Sus scrofa ATP binding cassette subfamily F member 2 (ABCF2) [A0A287BBT8]

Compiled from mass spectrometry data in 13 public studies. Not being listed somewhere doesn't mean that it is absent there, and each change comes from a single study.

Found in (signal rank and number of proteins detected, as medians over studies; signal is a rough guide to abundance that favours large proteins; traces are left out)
  pancreatic ductal organoids  #2100 of 8300 (1 study)
  pancreas  #2200 of 6500 (2 studies, 1800 to 2500)
  anterior pituitary cells  #2200 of 6400 (1 study)
  skeletal muscle  #1600 of 3000 (1 study)
  granulosa cells  #1900 of 4300 (1 study)
  proximal colon  #2000 of 3500 (1 study)
  peripheral blood mononuclear cells  #1800 of 2800 (1 study)
  liver  #2700 of 5600 (1 study)
  lung  #2900 of 6100 (1 study)
  cecum  #2400 of 3500 (1 study)
  left ventricle  #2900 of 5000 (1 study)
  pituitary gland  #3400 of 6400 (1 study)
  right ventricle  #3200 of 5000 (1 study)
  longissimus dorsi muscle  #3300 of 5100 (1 study)
  left atrium  #3500 of 5200 (1 study)

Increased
  longissimus dorsi muscle of large-body Lijiang pigs; 6 months vs 0 months old, large-body Lijiang pigs: 4.9x (n=3)
  longissimus dorsi muscle of small-body Lijiang pigs; 6 months vs 0 months old, small-body Lijiang pigs: 4.3x (n=3)